**Chloroplast proteins of Arabidopsis thaliana grown under low versus medium light**

Chloroplasts were isolated from Arabidopsis thaliana Col-0 plants grown under low light or medium light, and their proteins were compared by label-free mass spectrometry. Under dim light, plants typically invest more in light-harvesting antenna relative to other photosynthetic components.

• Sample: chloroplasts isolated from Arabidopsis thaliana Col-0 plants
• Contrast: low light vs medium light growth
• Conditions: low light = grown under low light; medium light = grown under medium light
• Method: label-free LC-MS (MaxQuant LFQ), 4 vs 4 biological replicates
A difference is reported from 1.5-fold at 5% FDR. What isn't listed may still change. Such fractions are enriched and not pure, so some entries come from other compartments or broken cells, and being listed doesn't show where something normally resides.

Of 3341 proteins compared, 7 were higher and 3 lower in “low light” than in “medium light”.

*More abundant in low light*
TMN7 (Transmembrane 9 superfamily member 7): 7.2-fold, 4/4 agree; MAGO (Protein mago nashi homolog): 5.4-fold, 4/4 agree; At2g30930 (Expressed protein): 3.2-fold, 4/4 agree; RER3 (Protein RETICULATA-RELATED 3, chloroplastic): 3.2-fold, 4/4 agree; LHCA4 (Chlorophyll a-b binding protein 4, chloroplastic): 2.8-fold, 4/4 agree; KIN2 (Stress-induced protein KIN2): 2.8-fold, 4/4 agree; psbD (Photosystem II D2 protein): 2.3-fold, 4/4 agree.

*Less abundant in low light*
AT5G20940 (Glycosyl hydrolase family protein): 5.8-fold, 4/4 agree; PHS2 (Alpha-glucan phosphorylase 2, cytosolic): 4.1-fold, 4/4 agree; TIM9 (Mitochondrial import inner membrane translocase subunit TIM9): 3.4-fold, 4/4 agree.

Higher levels of the photosystem I antenna protein LHCA4 under low light fit acclimation toward capturing more light; the photosystem II D2 protein is also higher. The cytosolic starch phosphorylase PHS2 is lower under low light. The largest increases, TMN7 and MAGO, are not plastid proteins, so part of this change comes from other compartments that co-purify with chloroplasts.